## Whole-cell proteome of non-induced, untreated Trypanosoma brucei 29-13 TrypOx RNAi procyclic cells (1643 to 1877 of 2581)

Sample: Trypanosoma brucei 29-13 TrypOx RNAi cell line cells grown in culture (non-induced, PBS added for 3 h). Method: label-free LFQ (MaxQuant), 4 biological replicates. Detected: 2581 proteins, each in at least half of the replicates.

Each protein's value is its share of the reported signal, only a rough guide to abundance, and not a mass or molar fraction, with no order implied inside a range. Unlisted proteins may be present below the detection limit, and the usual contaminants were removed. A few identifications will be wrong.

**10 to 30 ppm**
1F7.280 (Uncharacterized protein); 25N14.85 (RING-type domain-containing protein); 27H14.15 (Tetratricopeptide repeat protein); 30M24.190 (Uncharacterized protein); 30M24.65 (Transcription initiation protein, putative); 36E18.50 (Uncharacterized protein); PGKC (Phosphoglycerate kinase); TAX-1 (Protein TAX-1); Tb03.1J15.60 (non-specific serine/threonine protein kinase); Tb03.1J15.750 (EF-hand domain-containing protein); Tb03.26J7.730 (Fungal lipase-like domain-containing protein); Tb03.27F10.180 (Steroid 5-alpha reductase C-terminal domain-containing protein); Tb03.27F10.740 (SET domain-containing protein); Tb03.28C22.1050 (U3 small nucleolar ribonucleoprotein protein MPP10, putative); Tb03.28C22.400 (RNA-binding protein, putative); Tb03.30P12.1170 (FCP1 homology domain-containing protein).
Tb03.30P12.360 (Uncharacterized protein); Tb03.30P12.840 (TPM domain-containing protein); Tb03.48K5.60 (Uncharacterized protein); Tb03.48K5.910 (Tryparedoxin, putative); Tb03.48O8.500 (Microsomal signal peptidase 12 kDa subunit); Tb03.5L5.210 (Cofilin/actin depolymerizing factor, putative); Tb03.5L5.630 (Protein transport protein Sec24A, putative); Tb03.5L5.810 (Syntaxin, putative); Tb04.1D20.80 (Monoglyceride lipase, putative); Tb04.1H19.600 (Uncharacterized protein); Tb04.26G5.190 (Uncharacterized protein); Tb04.29M18.520 (Glycosylphosphatidylinositol (GPI) anchor, putative); Tb04.2H8.30 (Nucleotide exchange factor Fes1 domain-containing protein); Tb04.2L9.1180 (Right handed beta helix domain-containing protein); Tb04.3M17.450 (Dihydrolipoamide dehydrogenase, putative); Tb04.3M17.740 (Nucleoporin (NUP54/57), putative).
Tb04.5E12.1110 (Rhodanese domain-containing protein); Tb04.5E12.750 (Protein-serine/threonine kinase); Tb05.1P6.560 (ODAD1 central coiled coil region domain-containing protein); Tb05.1P6.790 (BD-FAE-like domain-containing protein); Tb05.1P6.910 (Uncharacterized protein); Tb05.26K5.490 (Mitochondrial DNA polymerase beta-PAK); Tb05.26K5.690 (Zinc-finger protein ZPR1, putative); Tb05.27M3.320 (WW domain-containing protein); Tb05.27M3.500 (50S ribosomal protein L2, putative); Tb05.30H13.60 (RNA helicase); Tb05.3C6.260 (Leucine-rich repeat protein (LRRP)); Tb05.3C6.290 (ATP-dependent RNA helicase, putative); Tb05.45E22.690 (Uncharacterized protein); Tb05.6E7.930 (Peroxisomal ATPase PEX6); Tb06.26F19.70 (Retrotransposon hot spot (RHS) protein, putative); Tb06.26G9.1150 (Uncharacterized protein).
Tb06.26G9.390 (Serine/threonine protein phosphatase, putative); Tb06.26G9.690 (Translocon-associated protein subunit beta); Tb06.26G9.80 (DNA ligase); Tb06.26G9.860 (Homoserine kinase, putative); Tb06.2N9.830 (Adenylate kinase isoenzyme 6 homolog); Tb06.3A7.830 (Translation initiation factor eIF-2B alpha subunit, putative); Tb06.3A7.90 (GST N-terminal domain-containing protein); Tb06.3D8.274 (Uncharacterized protein); Tb06.4F7.820 (Pre-mRNA cleavage complex II Clp1-like, conserved); Tb06.4M18.1010 (Ubiquitin fusion degradation protein 2, putative); Tb06.4M18.1350 (ER membrane protein complex subunit 4); Tb06.4M18.330 (Uncharacterized protein); Tb06.4M18.640 (Uncharacterized protein); Tb06.5F5.920 (Ubiquitin-like domain-containing protein); Tb07.10C21.120 (Uncharacterized protein); Tb07.10C21.130 (Monooxygenase, putative).
Tb07.10C21.210 (non-specific serine/threonine protein kinase); Tb07.10C21.290 (Uncharacterized protein); Tb07.10C21.30 (Mercaptopyruvate sulfurtransferase, putative); Tb07.15M23.280 (Uncharacterized protein); Tb07.21H15.60 (Ankyrin repeat protein); Tb07.22O10.480 (TFIIS N-terminal domain-containing protein); Tb07.26A24.1020 (NAD-dependent epimerase/dehydratase domain-containing protein); Tb07.26A24.320 (HD domain-containing protein); Tb07.27E10.510 (Uncharacterized protein); Tb07.27E10.590 (Uncharacterized protein); Tb07.27M11.530 (ER membrane protein complex subunit 7 beta-sandwich domain-containing protein); Tb07.28B13.810 (MORN repeat-containing protein 5); Tb07.29K4.160 (60S ribosomal export protein NMD3); Tb07.29K4.270 (Uncharacterized protein); Tb07.29K4.630 (NUC153 domain-containing protein); Tb07.29K4.720 (Uncharacterized protein).
Tb07.30D13.330 (Nucleolar GTP-binding protein 2); Tb07.33N13.210 (Uncharacterized protein); Tb07.8P12.500 (RRM domain-containing protein); Tb08.10J17.150 (Uncharacterized protein); Tb08.10J17.240 (Uncharacterized protein); Tb08.10J17.780 (Protein transport protein SEC23); Tb08.10K10.810 (Chaperone protein DNAJ, putative); Tb08.10K10.840 (3-methylcrotonyl-CoA carboxylase, putative); Tb08.11J15.100 (RNA-binding protein, putative); Tb08.12O16.140 (Uncharacterized protein); Tb08.12O16.170 (Uncharacterized protein); Tb08.26A17.100 ((H+)-ATPase G subunit, putative); Tb08.26A17.590 (BING4 C-terminal domain-containing protein); Tb08.26A17.80 (Uncharacterized protein); Tb08.26N11.790 (Pteridine reductase, putative); Tb08.28F14.230 (Ribonuclease, putative).
Tb08.28L1.380 (Thioredoxin domain-containing protein); Tb08.29O4.390 (Electron transfer flavoprotein-ubiquinone oxidoreductase); Tb08.29O9.270 (Leucine-rich repeat-containing protein 51); Tb08.29O9.50 (Bms1-type G domain-containing protein); Tb08.30P3.10 (Symplekin C-terminal domain-containing protein); Tb08.4A8.310 (Uncharacterized protein); Tb08.4A8.590 (Endoplasmic reticulum oxidoreductin, putative); Tb08.5H5.330 (Uncharacterized protein); Tb08.5H5.740 (DNA-directed RNA polymerase I subunit RPA1); Tb08.6H23.310 (Diadenosine tetraphosphatase, putative); Tb08.6H23.55 (Zinc finger LSD1-type domain-containing protein); Tb09.160.0780 (Syntaxin binding protein 1, putative); Tb09.160.1020 (Uncharacterized protein); Tb09.160.2070 (Cyclophilin type peptidyl-prolyl cis-trans isomerase, putative); Tb09.160.2240 (BSD domain-containing protein); Tb09.160.4430 (Ubiquitin-like modifier-activating enzyme 5).
Tb09.160.4440 (Sulfhydryl oxidase); Tb09.160.4680 (Rab geranylgeranyl transferase component A, putative); Tb09.211.0160 (Uncharacterized protein); Tb09.211.0220 (Rhomboid-like protein); Tb09.211.0290 (Uncharacterized protein); Tb09.211.2380 (4E-interacting protein); Tb09.211.2420 (PRP8 protein homologue); Tb09.211.2430 (Uncharacterized protein); Tb09.211.2580 (30S Ribosomal protein S17, putative); Tb09.211.3240 (CFAP410 C-terminal domain-containing protein); Tb09.211.3470 (Dynein light chain); Tb09.211.4520 (Uncharacterized protein); Tb09.211.4610 (Vesicle-associated membrane protein, putative); Tb09.211.4880 (Cyclophilin-like protein, putative); Tb09.244.2650 (U3 small nucleolar RNA-associated protein 6 N-terminal domain-containing protein); Tb10.05.0200 (non-specific serine/threonine protein kinase).
Tb10.100.0090 (V-type proton ATPase proteolipid subunit); Tb10.26.0320 (nicotinate phosphoribosyltransferase); Tb10.26.0790 (Procyclic form surface glycoprotein); Tb10.26.0840 (Ubiquitin-like modifier-activating enzyme ATG7); Tb10.26.0960 (Uncharacterized protein); Tb10.389.0110 (DNA-directed RNA polymerases II subunit, putative); Tb10.389.0520 (Uncharacterized protein); Tb10.389.1030 (EF-hand domain-containing protein); Tb10.389.1910 (RNA-editing substrate-binding complex 5 protein domain-containing protein); Tb10.406.0280 (Tudor domain-containing protein); Tb10.406.0615 (Dynein light chain, putative); Tb10.61.0610 (Mitochondrial carrier protein, putative); Tb10.61.0700 (Uncharacterized protein); Tb10.61.1190 (C-CAP/cofactor C-like domain-containing protein); Tb10.61.1940 (Chaperone protein DNAJ, putative); Tb10.61.2370 (Histone chaperone RTT106/FACT complex subunit SPT16-like middle domain-containing protein).
Tb10.61.2900 (BTB domain-containing protein); Tb10.61.3210 (Activator of Hsp90 ATPase AHSA1-like N-terminal domain-containing protein); Tb10.6k15.0290 (Inosine triphosphate pyrophosphatase); Tb10.6k15.0360 (U3 small nucleolar RNA-associated protein 18); Tb10.6k15.0430 (Uncharacterized protein); Tb10.6k15.0640 (C2 domain-containing protein); Tb10.6k15.1000 (Branch point binding protein, putative); Tb10.6k15.1720 (Bilobe protein, conserved); Tb10.6k15.2070 (Uncharacterized protein); Tb10.6k15.2670 (Uncharacterized protein); Tb10.6k15.2890 (Ribosome biogenesis protein NSA2 homolog); Tb10.6k15.3960 (Guanylate kinase, putative); Tb10.70.0090 (Dynein light chain); Tb10.70.0640 (Uncharacterized protein); Tb10.70.0870 (SCD domain-containing protein); Tb10.70.0920 (Leucine-rich repeat protein (LRRP)).
Tb10.70.1150 (LRRK2 ARM repeat domain-containing protein); Tb10.70.2180 (Eukaryotic translation initiation factor 4E type 5); Tb10.70.2760 (Leucine carboxyl methyltransferase 1); Tb10.70.3030 (Trypanosoma Tc-38 (p38) protein domain-containing protein); Tb10.70.3380 (Sperm-tail PG-rich repeat); Tb10.70.3410 (Protein kinase, putative); Tb10.70.3570 (Uncharacterized protein); Tb10.70.4100 (Protein kinase, putative); Tb10.70.4540 (Bilobe protein, conserved); Tb10.70.4850 (Uncharacterized protein); Tb10.70.6600 (Uncharacterized protein); Tb10.70.7560 (Cytochrome b5 domain-containing protein 1); Tb11.01.0340 (DNA repair protein RAD50); Tb11.01.0450 (Serine/threonine-protein phosphatase); Tb11.01.0625 (DNA-dependent RNA polymerases, putative); Tb11.01.0840 (Uncharacterized protein).
Tb11.01.1230 (ADP-ribosylation factor GTPase activating protein, putative); Tb11.01.1570 (NUDIX hydrolase, conserved); Tb11.01.2570 (CCDC81 HU domain-containing protein); Tb11.01.2885 (Spt5 C-terminal domain-containing protein); Tb11.01.2960 (Uncharacterized protein); Tb11.01.3000 (Paraflagellar rod component); Tb11.01.3390 (DNA topoisomerase 2); Tb11.01.3690 (Splicing factor 3B subunit 1, putative); Tb11.01.4320 (Serine/threonine-protein phosphatase); Tb11.01.4650 (Uncharacterized protein); Tb11.01.4790 (Phospholipid:diacylglycerol acyltransferase-like protein); Tb11.01.5460 (A-kinase anchor protein 7-like phosphoesterase domain-containing protein); Tb11.01.5980 (Kinetoplast polyadenylation/uridylation factor 2); Tb11.01.6170 (Cleavage and polyadenylation specificity factor-like protein, putative); Tb11.01.6500 (NAD+ synthase, putative); Tb11.01.6620 (Uncharacterized protein).
Tb11.01.6630 (Uncharacterized protein); Tb11.01.6835 (Uncharacterized protein); Tb11.01.6840 (DUF4200 domain-containing protein); Tb11.01.7390 (AMP deaminase, putative); Tb11.01.7770 (FG-GAP repeat protein, putative); Tb11.01.8100 (Enolase, putative); Tb11.01.8640 (Leucine-rich repeat protein (LRRP)); Tb11.02.0120 (UDP-N-acetylglucosamine diphosphorylase); Tb11.02.0360 (Magnesium-dependent phosphatase-1); Tb11.02.0620 (Nucleolar GTP-binding protein 1); Tb11.02.0630 (ABC transporter, putative); Tb11.02.0800 (Uncharacterized protein); Tb11.02.1170 (AB hydrolase-1 domain-containing protein); Tb11.02.1230 (NADH-cytochrome b5 reductase); Tb11.02.1400 (Glycosyltransferase family-like protein, putative); Tb11.02.1500 (Uncharacterized protein).
Tb11.02.1680 (Lectin, putative); Tb11.02.2480 (Uncharacterized protein); Tb11.02.2880 (Chaperone protein DNAJ, putative); Tb11.02.2920 (URB1 C-terminal domain-containing protein); Tb11.02.3360 (Replication factor C, subunit 1, putative); Tb11.02.3510 (EF-hand domain-containing protein); Tb11.02.4290 (Uncharacterized protein); Tb11.02.4380 (Uncharacterized protein); Tb11.02.4480 (methylcrotonoyl-CoA carboxylase); Tb11.02.4650 (Uncharacterized protein); Tb11.02.4990 (PSP1 C-terminal domain-containing protein); Tb11.03.0860 (Uncharacterized protein); Tb11.18.0004 (Eukaryotic translation initiation factor 4E, putative); Tb11.18.0014 (CCAAT-binding factor domain-containing protein); Tb11.47.0020 (Uncharacterized protein); Tb11.47.0034 (Radial spoke protein 3, putative).
Tb11.52.0013 (Metal binding protein); TB927.1.1000 (Protein-serine/threonine kinase); TB927.1.1540 (Uncharacterized protein); TB927.1.1560 (Vesicle-fusing ATPase); TB927.1.1700 (AATF leucine zipper-containing domain-containing protein); TB927.1.1730 (Treble clef zinc finger domain-containing protein); TB927.1.3260 (Uncharacterized protein); TB927.1.4180 (Leucine-rich repeat protein (LRRP)); TB927.1.4280 (PDZ domain-containing protein); Tb927.8.1750 (Anamorsin homolog); TbEAP1 (RNasePH-like protein exosome-associated protein 1 Rrp42 homologue).